Title: LOC100306111 (NADH-ubiquinone oxidoreductase 21kDa subunit N-terminal domain-containing protein), Glycine max

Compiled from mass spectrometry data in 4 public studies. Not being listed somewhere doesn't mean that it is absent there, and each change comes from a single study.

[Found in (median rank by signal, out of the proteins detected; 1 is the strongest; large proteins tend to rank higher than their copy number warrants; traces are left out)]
root | #900 of 5500 (1 study)
leaf | #1700 of 7200 (1 study)
radicle | #1500 of 3100 (1 study)
alternative protein food | #2300 of 4300 (1 study)